Title: Zymomonas mobilis ZMO0603 Flagellar motor protein MotA

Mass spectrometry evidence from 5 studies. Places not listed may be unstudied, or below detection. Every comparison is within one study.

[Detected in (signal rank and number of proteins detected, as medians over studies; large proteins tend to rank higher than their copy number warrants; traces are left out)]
- cultured cells; rank 820 of 1500 (5 studies, 570 to 830)

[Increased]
- Zymomonas mobilis ZM4 cells grown in minimal medium with glucose vs Zymomonas mobilis ZM4 cells grown in rich medium with glucose; minimal vs rich medium, anaerobic, growth phase: 2x (n=3)
- Zymomonas mobilis ZM4 cultures grown anaerobically; 0.3 M ethanol vs untreated minimal medium: 1.8x (n=3)
- Zymomonas mobilis ZM4 cultures grown anaerobically; 0.6 M ethanol vs untreated minimal medium: 1.6x (n=3)

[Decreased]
- Zymomonas mobilis ZM4 cultures grown anaerobically; 50% hydrolysate vs minimal medium: 1.6x (n=3)
- Zymomonas mobilis ZM4 cultures grown anaerobically; 100% hydrolysate vs minimal medium: 2.2x (n=3)